# Phb2 (Prohibitin), Mesocricetus auratus [A0A1U7Q3L1]

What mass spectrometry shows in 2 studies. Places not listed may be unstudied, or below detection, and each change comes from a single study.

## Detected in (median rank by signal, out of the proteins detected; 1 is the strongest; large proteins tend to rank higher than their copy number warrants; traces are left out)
• BHK-21 cells; rank 61 of 7000 (1 study)
• inferior colliculus; rank 250 of 5000 (1 study)

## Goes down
• 4 °C cold exposure vs 37 °C [hamster BHK-21 fibroblast cells]: 1.4× (n=4)